GNAT9 – GCN5-related N-acetyltransferase 9, Arabidopsis thaliana

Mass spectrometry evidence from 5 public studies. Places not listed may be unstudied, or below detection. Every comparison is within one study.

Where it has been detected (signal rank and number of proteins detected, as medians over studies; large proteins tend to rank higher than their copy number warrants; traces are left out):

- cultured cells | rank 1100 of 2800 (1 study)
- cell suspension culture | rank 2700 of 4800 (1 study)
- seedling | rank 3800 of 6100 (1 study)

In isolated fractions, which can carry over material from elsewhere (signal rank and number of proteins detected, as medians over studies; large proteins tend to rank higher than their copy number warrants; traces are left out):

- cell suspension culture, soluble fraction | rank 850 of 6000 (1 study)

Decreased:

- Arabidopsis thaliana plants; nitrogen starvation vs control with nitrogen, in atg8 nine-gene mutant: 73x (n=4)